Candida albicans YHB5 nitric oxide dioxygenase

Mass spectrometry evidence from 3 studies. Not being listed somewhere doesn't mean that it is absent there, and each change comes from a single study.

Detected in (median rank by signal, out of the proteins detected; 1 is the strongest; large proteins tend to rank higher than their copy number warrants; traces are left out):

- cultured cells | #1700 of 3800 (2 studies, 1300 to 2200)
- bone marrow-derived macrophages (Mus musculus with Candida albicans) | #4200 of 9300 (1 study)

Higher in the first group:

- Candida albicans SC5314 cells; YNB-NAG vs YNB minimal medium: 2.2× (n=4)
- Candida albicans SC5314 cells; Lee medium vs YNB minimal medium: 4.3× (n=4)
- Candida albicans SC5314 cells; Spider medium vs YNB minimal medium: 3.9× (n=4)

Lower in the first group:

- Candida albicans cells; gid5 deletion vs wild type: 1.5× (n=3)